Title: Gtf3c1, General transcription factor 3C polypeptide 1, Mus musculus

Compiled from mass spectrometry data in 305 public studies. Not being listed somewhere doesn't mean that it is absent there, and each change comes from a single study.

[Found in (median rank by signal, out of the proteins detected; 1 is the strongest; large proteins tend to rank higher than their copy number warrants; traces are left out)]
• embryo head | rank 360 of 7400 (1 study)
• B16-F10 cells | rank 600 of 7400 (1 study)
• activated CD4+ T cells | rank 580 of 4600 (2 studies, 530 to 640)
• NSC-34 cells | rank 800 of 6300 (1 study)
• colon epithelium (Mus musculus with Citrobacter rodentium) | rank 900 of 6300 (1 study)
• Th17 cells | rank 940 of 6000 (1 study)
• spinal cord stem cell cultures | rank 860 of 4900 (1 study)
• MH22a cells | rank 1100 of 6300 (1 study)
• cortical GFP-negative cells | rank 940 of 4700 (1 study)
• anterior presomitic mesoderm | rank 1200 of 7500 (1 study)
• ML-1 cells | rank 1200 of 7000 (1 study)
• N9 microglia | rank 1100 of 6300 (1 study)
• lymph node T cells | rank 1200 of 7000 (1 study)
• cortical neurons (Mus musculus with West Nile virus) | rank 1000 of 4800 (1 study)
• somites | rank 1300 of 7500 (1 study)
• posterior presomitic mesoderm | rank 1300 of 7400 (1 study)
• forebrain | rank 1400 of 7600 (1 study)
• calvarial osteoblasts | rank 1200 of 4800 (1 study)
• induced regulatory T cells | rank 1000 of 3800 (1 study)
• MIN6 cells | rank 1500 of 8300 (1 study)
• E0771 cells | rank 1300 of 6000 (1 study)
• B cells | rank 1400 of 6800 (2 studies, 860 to 2000)
• spinal cord neural stem cells | rank 1300 of 5400 (1 study)
• retinal progenitor cells | rank 1200 of 4700 (1 study)
• KP-1 cells | rank 1100 of 3600 (1 study)
• hepatocytes | rank 1600 of 7100 (2 studies, 1100 to 2100)
• glomeruli | rank 1900 of 9700 (1 study)
• calvaria | rank 1300 of 4600 (1 study)
• spleen B cells | rank 1500 of 5900 (2 studies, 1400 to 1600)
• cortical astrocytes | rank 1600 of 6500 (1 study)
• small intestine | rank 1600 of 6900 (1 study)
• embryo | rank 1500 of 5700 (1 study)
• head | rank 1500 of 5800 (1 study)
• Th2 cells | rank 1700 of 7200 (2 studies, 1300 to 2100)
• neocortex | rank 1500 of 5100 (1 study)
• naive CD4+ T cells | rank 1400 of 4200 (2 studies, 1300 to 1500)
• pancreatic epithelial cells | rank 1700 of 5400 (1 study)
• kidney medullary cells | rank 1500 of 4200 (1 study)
• retina | rank 1700 of 5400 (6 studies, 740 to 2900)
• activated B cells | rank 2100 of 7800 (2 studies, 2000 to 2200)
• blood progenitor cells | rank 2200 of 8300 (1 study)
• bone marrow pro/pre-B cells | rank 1600 of 4200 (1 study)
• neural retina | rank 2000 of 6200 (2 studies, 1900 to 2100)
• peritoneal mast cells | rank 1700 of 4700 (1 study)
• inhibitory forebrain neurons | rank 1600 of 3800 (1 study)
• primary myoblasts | rank 1800 of 5000 (2 studies, 1300 to 2400)
• CD4+ T cells | rank 2200 of 7100 (5 studies, 1200 to 3800)
• blood myeloid cells | rank 2100 of 6000 (1 study)
• neural stem cells | rank 2200 of 6500 (2 studies, 1700 to 2600)
• forebrain excitatory neurons | rank 1900 of 4700 (1 study)
• muscle stem cells | rank 2300 of 6900 (1 study)
• tail tendon | rank 1400 of 2300 (1 study)
• Hepa 1-6 cells | rank 2500 of 7800 (1 study)
• fibroblasts | rank 2300 of 6400 (2 studies, 2200 to 2400)
• embryonic cerebral cortex | rank 2300 of 6200 (2 studies, 1700 to 2800)
• IMG microglial cells | rank 2600 of 7700 (2 studies, 2500 to 2600)
• KPK cells | rank 1800 of 3700 (1 study)
• glomerular endothelial cells | rank 1900 of 4000 (1 study)
• urine | rank 1300 of 2000 (1 study)
• primary neurons | rank 2900 of 9200 (1 study)
• embryonic stem cells | rank 2300 of 5500 (18 studies, middle half 1900 to 2800)
• lung fibroblasts | rank 2600 of 7100 (1 study)
• γδT17 cells | rank 2400 of 6100 (1 study)
• alveolar type 2 cells | rank 1900 of 3700 (1 study)
• MutuDC cells | rank 2600 of 6400 (1 study)
• podocytes | rank 2400 of 5500 (2 studies, 2100 to 2600)
• liver | rank 2600 of 6500 (22 studies, middle half 2300 to 3500)
• ileum | rank 2500 of 6100 (1 study)
• T cells | rank 2500 of 6100 (3 studies, 1300 to 3000)
• CGR8 cells | rank 2500 of 6000 (1 study)
• B16 cells | rank 2400 of 5600 (1 study)
• colon epithelial cells | rank 2500 of 5800 (4 studies, 1200 to 2600)
• distal colon | rank 2600 of 6000 (1 study)
• proximal colon | rank 2600 of 5900 (1 study)
• AML cells | rank 2500 of 5600 (1 study)
• Ba/F3 cells | rank 2500 of 5300 (2 studies, 2200 to 2700)
• cortical neurons | rank 2600 of 5800 (6 studies, 1100 to 4400)
• mesangial cells | rank 2000 of 3500 (1 study)
• cancer-associated fibroblasts | rank 2500 of 5500 (1 study)
• heart | rank 2600 of 5700 (4 studies, 1300 to 3900)
• naive CD8+ T cells | rank 2400 of 4700 (2 studies, 1800 to 2900)
• liver endothelial cells | rank 2200 of 4100 (1 study)
• spinal cord macrophages | rank 3200 of 8400 (1 study)
• stomach | rank 3100 of 7700 (2 studies, 1900 to 4300)
• thymus | rank 3200 of 7900 (2 studies, 3100 to 3200)
• gastruloids | rank 2500 of 5000 (1 study)
• ovary | rank 3000 of 6900 (2 studies, 2300 to 3600)
• preMegE bone marrow progenitors | rank 2300 of 4200 (1 study)
• mIMCD-3 cells | rank 2600 of 5100 (2 studies, 1800 to 3400)
• preCFU-E bone marrow progenitors | rank 2400 of 4400 (1 study)
• dorsal root ganglion | rank 3400 of 8800 (2 studies, 2600 to 4300)
• marginal zone B cells | rank 2600 of 4900 (1 study)
• LM3 cells | rank 2800 of 5800 (1 study)
• splenic marginal zone B cells | rank 2600 of 4900 (1 study)
• kidney | rank 3200 of 7400 (7 studies, 1500 to 4800)
• pluripotent stem cells | rank 3100 of 7000 (1 study)
• round spermatids | rank 2900 of 6100 (2 studies)
• embryonic fibroblasts | rank 3100 of 6700 (15 studies, middle half 1600 to 3800)
• hepatoma cells | rank 3500 of 8600 (1 study)
• spleen | rank 3400 of 8100 (7 studies, 1800 to 5200)
• cytotoxic T cells | rank 3100 of 6600 (5 studies, 2900 to 3200)
• cardiac outflow tract | rank 3000 of 6200 (1 study)
• kidney glomerulus | rank 3600 of 8800 (1 study)
• brain endothelial cells | rank 3100 of 6400 (2 studies, 2700 to 3500)
• spermatogonia | rank 3300 of 7300 (1 study)
• LLC cells | rank 2900 of 5500 (1 study)
• CD8+ T cells | rank 3200 of 6800 (9 studies, middle half 2600 to 4100)
• glomerulus | rank 2600 of 4200 (3 studies, 2300 to 4200)
• Neuro-2a cells | rank 3400 of 7200 (2 studies, 3000 to 3800)
• AML12 cells | rank 3000 of 5800 (2 studies, 2700 to 3300)
• MEF cells | rank 2900 of 5100 (1 study)
• bone marrow inflammatory monocytes | rank 3300 of 6700 (1 study)
• colon | rank 3800 of 8800 (3 studies, 3800 to 5600)
• liver sinusoidal endothelial cells | rank 3300 of 6500 (1 study)
• NIH-3T3 cells | rank 3400 of 6800 (3 studies, 1600 to 3500)
• intestinal organoids | rank 3000 of 5300 (2 studies, 2900 to 3100)
• C2C12 cells | rank 3200 of 6100 (2 studies, 2700 to 3700)
• Paneth cells (Mus musculus with Salmonella enterica) | rank 2800 of 4600 (1 study)
• Paneth cells | rank 2800 of 4600 (1 study)
• lung tumor | rank 2900 of 5000 (2 studies, 2800 to 3100)
• colon (Mus musculus with Citrobacter rodentium) | rank 2900 of 4700 (1 study)
• brain | rank 3500 of 6900 (11 studies, middle half 2500 to 3900)
• spermatocytes | rank 3600 of 7000 (1 study)
• intestinal epithelial cells | rank 3600 of 7300 (1 study)
• hippocampus | rank 3700 of 7300 (5 studies, 1200 to 5100)
• RAW264.7 cells | rank 3300 of 5700 (2 studies, 3100 to 3500)
• lung | rank 3600 of 6800 (10 studies, middle half 2700 to 4000)
• BMA3.1A7 cells | rank 3200 of 5500 (1 study)
• microglia | rank 3400 of 6300 (7 studies, 2300 to 4000)
• diaphragm | rank 3400 of 6100 (1 study)
• T-cell blasts | rank 2800 of 4100 (1 study)
• immortalized bone marrow-derived macrophages | rank 3300 of 5700 (2 studies, 3000 to 3500)
• mini-oocytes | rank 3400 of 6000 (1 study)
• J774A.1 cells | rank 3400 of 5900 (1 study)
• pancreatic islets | rank 4100 of 8400 (3 studies, 3200 to 4400)
• cultured hippocampal neurons | rank 3000 of 4400 (1 study)
• bone marrow-derived macrophages | rank 3800 of 7100 (4 studies, 1700 to 5100)
• pelvis | rank 3500 of 6100 (1 study)
• hematopoietic progenitor cells | rank 3700 of 6600 (1 study)
• preosteoclasts | rank 3500 of 5600 (1 study)
• pancreas | rank 3400 of 5300 (2 studies, 1400 to 5500)
• bEnd.3 cells | rank 3500 of 5600 (1 study)
• Hoxb8 progenitor cells | rank 3300 of 4800 (1 study)
• peritoneal exudate cells | rank 3300 of 4700 (1 study)
• heart left ventricle | rank 3400 of 5000 (1 study)
• activated splenocytes | rank 3500 of 5000 (1 study)
• pancreatic cancer cells | rank 4100 of 7100 (1 study)
• paw skin | rank 4100 of 6900 (2 studies, 3700 to 4400)
• lung adenocarcinoma cells | rank 3600 of 5500 (1 study)
• astrocytes | rank 4100 of 6800 (2 studies, 4000 to 4100)
• femur | rank 3900 of 6200 (1 study)
• skeletal muscle | rank 4300 of 7500 (2 studies, 3100 to 5600)
• prefrontal cortex | rank 3900 of 6200 (1 study)
• testis | rank 4400 of 7800 (4 studies, 900 to 5800)
• skin fibroblasts | rank 3700 of 5400 (1 study)
• bone marrow | rank 4400 of 7600 (2 studies, 3600 to 5200)
• forearm bone | rank 4000 of 6400 (1 study)
• cerebellum | rank 4100 of 6600 (5 studies, 3500 to 4400)
• thalamus | rank 4800 of 8800 (1 study)
• kidney tubules | rank 3900 of 5600 (1 study)
• cardiomyocytes | rank 4000 of 5800 (2 studies, 3800 to 4200)
• BV-2 cells | rank 4400 of 7100 (2 studies, 4200 to 4600)
• large intestine | rank 4500 of 7300 (1 study)
• tenocytes | rank 4200 of 6200 (1 study)
• adipose tissue | rank 4300 of 6500 (1 study)
• thoracic aorta | rank 4800 of 7900 (1 study)
• hippocampal neurons | rank 4900 of 8000 (1 study)
• brown adipose tissue | rank 4500 of 6600 (2 studies, 3600 to 5300)
• subcutaneous adipose tissue | rank 5700 of 8700 (1 study)
• visceral adipose tissue | rank 5800 of 8700 (1 study)

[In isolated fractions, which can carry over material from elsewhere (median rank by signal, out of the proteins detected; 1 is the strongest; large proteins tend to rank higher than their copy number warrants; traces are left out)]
• embryonic fibroblasts, chromatin gradient fraction 3 | rank 180 of 990 (1 study)
• early differentiated embryonic stem cells, chromatin | rank 490 of 4200 (1 study)
• embryonic fibroblasts, chromatin gradient fraction 2 | rank 340 of 1900 (1 study)
• embryonic stem cells, nucleus | rank 600 of 3600 (2 studies, 330 to 870)
• epiblast stem cells, chromatin | rank 630 of 4000 (1 study)
• forebrain excitatory neurons, nucleus | rank 460 of 2100 (1 study)
• brain, pericentric heterochromatin | rank 560 of 2800 (1 study)
• embryonic stem cells, nuclear extract | rank 620 of 3200 (2 studies, 500 to 730)
• neocortex, 80S ribosomes | rank 530 of 2200 (1 study)
• liver, pericentric heterochromatin | rank 570 of 2100 (1 study)
• embryonic stem cells, chromatin | rank 830 of 3500 (5 studies, 600 to 1100)
• pancreas, soluble fraction | rank 970 of 4000 (1 study)
• C2C12 cells, nucleus | rank 1200 of 5800 (1 study)
• pluripotent stem cells, chromatin | rank 1200 of 5600 (1 study)
• cerebral cortex, synaptoneurosomes | rank 2400 of 8600 (1 study)

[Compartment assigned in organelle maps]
• nucleus, including nuclear pore complex | cortical neurons
• nucleus | liver
• nuclear chromatin | E14TG2a cells
• chromatin | E14TG2a cells

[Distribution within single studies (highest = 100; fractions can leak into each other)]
• microglia 100, BV-2 cells 32, cultured microglia 12
• fractions of neural stem cells: nucleus 100, whole 25, cytosol 14

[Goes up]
• 8-cell embryo vs 4-cell embryo, in mouse oocytes and preimplantation embryos: 3.2× (n=3)
• DSS colitis day 80 vs healthy, in decellularized extracellular matrix of colon from mice: 1.8× (n=5)
• 2i + LIF medium vs serum + LIF medium, in chromatin purified by SPACE from 46C mouse embryonic stem cells: 1.6× (n=2)
• LPS (24 h) vs untreated, in MARCKS knockout cells, in immortalized mouse macrophages with CRISPR MARCKS knockout: 2.2× (n=3)
• 4F mini-oocytes (day 21) vs in vivo fully grown oocytes, in oocyte-like cells (mini-oocytes) induced in culture from mouse embryonic stem cells vs fully grown oocytes collected from ovaries of mice: 1.7× (n=3)
• early pachytene vs zygotene spermatocytes, in sorted male germ cells from mouse testis: 1.6× (n=3)
• Mov10l1 conditional knockout vs littermate control, in testes of adult mice: 3.9× (n=5)

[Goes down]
• activated vs naive, in primary B cells from mouse lymph nodes: 1.8× (n=3)
• LPS and IL-4 (24 h) vs naive, in CD19+ B cells sorted from lymph nodes of adult C57BL/6 mice: 1.5× (n=3)
• anti-CD40 (40 h) vs naive, in B cells purified from lymph nodes of adult C57BL/6 mice: 2× (n=3)
• anti-CD40 + IL-4 (40 h) vs naive, in B cells purified from lymph nodes of adult C57BL/6 mice: 2× (n=3)
• anti-IgM (40 h) vs naive, in B cells purified from lymph nodes of adult C57BL/6 mice: 2.1× (n=3)
• anti-IgM + anti-CD40 (40 h) vs naive, in B cells purified from lymph nodes of adult C57BL/6 mice: 1.9× (n=3); this study has 2 more such comparisons
• 6-AN/Cys@ZIF-8 (24 h) vs untreated, in mouse Hepa1-6 hepatoma cells: 2× (n=4)
• differentiated enterocyte-like state (Wnt inhibition with IWP-2) vs crypt-like state (Wnt stimulation with CHIR99021), in mini-gut organoids grown from mouse Lgr5+ intestinal stem cells in Matrigel: 2.1× (n=3)
• differentiated (Wnt inhibition, IWP-2) vs crypt-like (Wnt stimulation, CHIR99021), in mini-gut organoids grown in Matrigel from mouse Lgr5+ intestinal stem cells: 2× (n=3)
• 4 weeks vs 1 week of age, in kidney of C57BL/6J mice: 1.5× (n=10)
• IL-4 vs untreated, in cultured primary mouse mast cells: 1.7× (n=4)
• IgE and IL-4 vs untreated, in cultured primary mouse mast cells: 2× (n=4)
• IL-4 and IL-33 vs untreated, in cultured primary mouse mast cells: 1.6× (n=4)
• IgE, IL-4 and IL-33 vs untreated, in cultured primary mouse mast cells: 1.7× (n=4)
• Cln3Δex7/8 homozygous vs control, at 12 months of age, in acutely isolated (CD11b MACS) microglia from mice: 1.5× (n=4)
• ERK inhibitor (24 h) vs DMSO, in primary myoblasts isolated from mouse gastrocnemius muscle and expanded in culture: 2.3× (n=3)
• NHWD870 (4 mg/kg, 3 weeks) vs untreated, in testis of six-week-old male C57 mice: 1.3× (n=3)

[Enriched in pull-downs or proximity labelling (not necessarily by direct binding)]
• poly-dG pull-down vs poly-dA pull-down, in biotin-poly-dG (15-mer) pull-downs from brain lysate of 16-week-old C57BL/6J mice vs biotin-poly-dA (15-mer) pull-downs from brain lysate of 16-week-old C57BL/6J mice: 23× (n=2)
• BirA*-LSD1 pull-down vs BirA*-NLS, before retinoic acid, in streptavidin pull-downs from mouse embryonic stem cells stably expressing BirA* fusion proteins: 6.1× (n=4)
• BirA*-LSD1 pull-down vs BirA*-NLS, retinoic acid for 24 h, in streptavidin pull-downs from mouse embryonic stem cells stably expressing BirA* fusion proteins: 6.9× (n=4)
• BirA*-LSD1 pull-down vs BirA*-NLS, retinoic acid for 66 h, in streptavidin pull-downs from mouse embryonic stem cells stably expressing BirA* fusion proteins: 6.9× (n=4)
• H3K9me3-targeted ProtA-Turbo vs IgG-targeted control, in Suv39h wild-type cells, in streptavidin pull-downs after antibody-targeted ProtA-Turbo biotinylation in mouse embryonic stem cells: 3.2× (n=2)
• H3K9me3-targeted ProtA-Turbo vs IgG-targeted control, in Suv39h1/2 double knockout cells, in streptavidin pull-downs after antibody-targeted ProtA-Turbo biotinylation in mouse embryonic stem cells: 2.1× (n=3)
• Flag-SUZ12-L pull-down vs untagged Suz12 knockout, in anti-FLAG pull-downs from nuclear extracts of mouse embryonic stem cells: quantified only in SUZ12-L rescue (n=3)
• GTF3C1 pull-down vs control pull-down, in anti-FLAG pull-downs from mouse embryonic stem cells: quantified only in GTF3C1 bait (n=3)
• anti-PER2 immunoprecipitation vs IgG control, wild-type extract, in immunoprecipitates from liver nuclear extracts of mice: 2.1× (n=2)
• Biotin-pd7SK pull-down vs scrambled Biotin-scr control, in streptavidin pull-downs with biotinylated RNA oligonucleotides from lysate of mouse NSC-34 cells: 8.3× (n=3)

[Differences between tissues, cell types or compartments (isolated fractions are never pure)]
• pericentric heterochromatin vs whole nuclei, brain, in Mus musculus brain: 12× higher (n=3)
• isolated brain endothelial cells vs full brain tissue, in Mus musculus: 5.7× higher (n=4)
• GFP-positive interneurons vs GFP-negative cells, both sham, in Mus musculus: 1.9× lower (n=6)
• dorsal spinal cord vs dorsal root ganglia, in Mus musculus: 2.1× lower (n=6)
• pericentric heterochromatin vs whole nuclei, liver, in Mus musculus liver: 9.1× higher (n=3)
• nucleus vs whole cell input, in mouse neural stem cells: 4× higher (n=4)
• nucleus vs cytosol, in mouse neural stem cells: 6.9× higher (n=4)
• outer nuclear layer vs photoreceptor segments, in control mice, in Mus musculus: 1.9× higher (n=6)
• TIS vs parental cell lysate, in Mus musculus T-cell blasts: 7.4× higher (n=3)

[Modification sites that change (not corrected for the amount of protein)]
• S1063 phosphorylation (Q8K284): 72 h of epiblast-like cell induction vs untreated, in mouse embryonic stem cells (E14TG2a) differentiated towards epiblast-like cells: 4× lower (n=4)
• S1068 phosphorylation (Q8K284): dexamethasone vs untreated, both insulin-stimulated, in mouse 3T3-L1 adipocytes differentiated in culture: 1.6× lower (n=4)
• S1068 phosphorylation (Q8K284): dexamethasone vs untreated, both unstimulated, in mouse 3T3-L1 adipocytes differentiated in culture: 1.9× lower (n=4)
• S1477 phosphorylation (Q8K284): EPO vs untreated, wild-type JAK2, in mouse Ba/F3 pro-B cells expressing JAK2: 2.4× higher (n=4)
• S1477 phosphorylation (Q8K284): ruxolitinib and EPO vs EPO alone, wild-type JAK2, in mouse Ba/F3 pro-B cells expressing JAK2: 4.1× lower (n=4)
• S1890 phosphorylation (Q8K284): EPO vs untreated, wild-type JAK2, in mouse Ba/F3 pro-B cells expressing JAK2: 2× lower (n=4)
• S1890 phosphorylation (Q8K284): ruxolitinib and EPO vs EPO alone, wild-type JAK2, in mouse Ba/F3 pro-B cells expressing JAK2: 2× higher (n=4)
• S1890 phosphorylation (Q8K284): HBSS starvation (1 h) vs fed DMEM, in ULK1-re-expressing cells, in ULK1/ULK2 double knockout mouse embryonic fibroblasts: 1.7× higher (n=5)
• S1890 phosphorylation (Q8K284): 32 °C vs 37 °C, both in 350 mOsm/l medium, in quiescent primary lung fibroblasts from mice, grown to confluence in culture: 1.4× higher (n=2)
• T1196 phosphorylation (Q8K284): HBSS starvation (1 h) vs fed DMEM, in ULK1-re-expressing cells, in ULK1/ULK2 double knockout mouse embryonic fibroblasts: 1.7× lower (n=5)